== Mec2 Mec2 in Drosophila melanogaster ==

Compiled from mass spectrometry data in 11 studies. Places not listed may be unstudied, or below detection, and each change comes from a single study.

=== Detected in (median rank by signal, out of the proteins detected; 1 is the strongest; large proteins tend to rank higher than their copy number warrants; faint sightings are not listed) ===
• S2R+ cells: no. 560 of 4200 (1 study)
• midgut: no. 470 of 1900 (2 studies, 400 to 540)
• prepupa: no. 3100 of 6900 (1 study)
• testis: no. 3400 of 5700 (1 study)
• head: no. 4200 of 6200 (2 studies, 3600 to 4700)

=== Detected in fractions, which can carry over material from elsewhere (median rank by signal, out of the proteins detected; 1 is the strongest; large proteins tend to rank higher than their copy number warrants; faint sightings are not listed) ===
• S2 cells, lipid droplets: no. 14 of 4100 (1 study)
• Kc167 cells, nucleus: no. 680 of 3600 (1 study)
• L2-4 cells, membranes: no. 1100 of 3900 (1 study)

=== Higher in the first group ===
• Lsp2 knockdown vs control [Drosophila melanogaster prepupae]: 1.6x (n=6)

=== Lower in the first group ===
• Fl(2)d knockdown vs lacZ control knockdown [Drosophila S2R+ cells]: 1.8x (n=4)
• Virilizer knockdown vs lacZ control knockdown [Drosophila S2R+ cells]: 2.2x (n=4)

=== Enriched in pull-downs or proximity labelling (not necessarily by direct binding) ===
• active TurboID-Rab2 Q65L vs inactive TurboID-Rab2 S20N [streptavidin pull-downs of biotinylated proteins from flies with pan-neuronal expression of TurboID-Rab2]: 2.4x (n=4)